**Epidermal growth factor receptor pathway substrate 15 (Eps15), Rattus norvegicus**

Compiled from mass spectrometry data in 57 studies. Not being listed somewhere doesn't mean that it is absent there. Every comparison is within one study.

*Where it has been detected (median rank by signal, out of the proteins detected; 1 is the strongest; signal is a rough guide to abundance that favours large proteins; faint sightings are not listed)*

neurointermediate lobe of pituitary; #1100 of 7400 (2 studies)
Sertoli cells; #1300 of 4400 (1 study)
spermatids; #1300 of 4200 (1 study)
spermatocytes; #1300 of 4300 (1 study)
trigeminal ganglion; #1400 of 4800 (1 study)
lung; #1900 of 7600 (2 studies, 1800 to 1900)
prostate; #1400 of 3900 (1 study)
primitive heart tube; #1900 of 7100 (1 study)
cardiomyocyte-neuron co-culture; #1200 of 2500 (1 study)
glomerulus; #1900 of 6200 (1 study)
blood; #880 of 1400 (1 study)
cardiac fibroblasts; #1300 of 2800 (1 study)
NR8383 cells; #1900 of 6000 (1 study)
left atrium; #1800 of 5600 (1 study)
right atrium; #1900 of 5700 (1 study)
oligodendrocyte precursor cells; #1400 of 3400 (1 study)
PC12 cells; #1600 of 3900 (1 study)
kidney; #2000 of 6200 (4 studies, 1700 to 3000)
frontal cortex; #2100 of 6700 (1 study)
testis; #1700 of 4400 (2 studies, 1300 to 2200)
bone marrow mesenchymal stromal cells; #2300 of 7300 (1 study)
spinal cord; #2200 of 6700 (2 studies, 1600 to 2900)
brain; #1700 of 3900 (3 studies, 1000 to 3700)
cardiomyocytes; #1800 of 4000 (3 studies, 1700 to 1800)
INS-1E cells; #3000 of 10000 (1 study)
hippocampus; #2200 of 5000 (6 studies, 1500 to 4400)
thymus; #1900 of 3800 (1 study)
left ventricle; #2300 of 5400 (1 study)
right ventricle; #2300 of 5300 (1 study)
nucleus accumbens; #2500 of 5900 (2 studies, 1800 to 3300)
kidney tubules; #2600 of 5900 (1 study)
ovary; #1700 of 2400 (1 study)
R28 cells; #2200 of 4200 (1 study)
submandibular gland; #2400 of 4700 (1 study)
medial prefrontal cortex; #2400 of 4500 (1 study)
liver; #2300 of 3700 (5 studies, 960 to 2500)
heart primordium; #3200 of 7200 (1 study)
heart left ventricle; #2200 of 3400 (3 studies, 2200 to 2700)
astrocytes; #2300 of 3700 (1 study)
cerebellar white matter; #2800 of 4900 (1 study)
INS-1 cells; #2800 of 4600 (1 study)
cortical neurons; #2900 of 4700 (1 study)
heart; #3000 of 4600 (5 studies, 1100 to 3100)
atrial cardiomyocytes; #2900 of 4400 (1 study)
cerebellum molecular layer; #3300 of 5100 (1 study)
cultured neuronal cells; #3800 of 6300 (1 study)

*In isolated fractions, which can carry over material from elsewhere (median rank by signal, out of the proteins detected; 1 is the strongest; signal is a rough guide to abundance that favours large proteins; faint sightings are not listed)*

INS-1E cells, nucleus; #1200 of 9300 (1 study)
frontal cortex, synaptosomes; #1900 of 6700 (1 study)

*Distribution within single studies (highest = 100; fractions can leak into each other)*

fractions of INS-1E cells: nucleus 100, whole 19, cytoplasm 13, membranes 9

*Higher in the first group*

3 days of differentiation vs undifferentiated myoblasts — membrane-enriched fraction of rat L6 myoblast cell line differentiated into myotubes — 1.5-fold (n=3)
Tbx18 transduction vs GFP transduction — neonatal rat ventricular myocytes in culture — 1.5-fold (n=5)

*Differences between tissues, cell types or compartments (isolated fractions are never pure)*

cardiac fibroblasts vs cardiomyocytes — Rattus norvegicus — 1.7-fold higher (n=3)
cytoplasm vs total lysate — Rattus norvegicus INS-1E cells — 1.9-fold lower (n=3)
membrane fraction vs total lysate — Rattus norvegicus INS-1E cells — 2.6-fold lower (n=3)
nucleus vs total lysate — Rattus norvegicus INS-1E cells — 4.7-fold higher (n=3)
lung vs kidney — Rattus norvegicus — 1.7-fold higher (n=4)
testis vs kidney — Rattus norvegicus — 1.7-fold higher (n=4)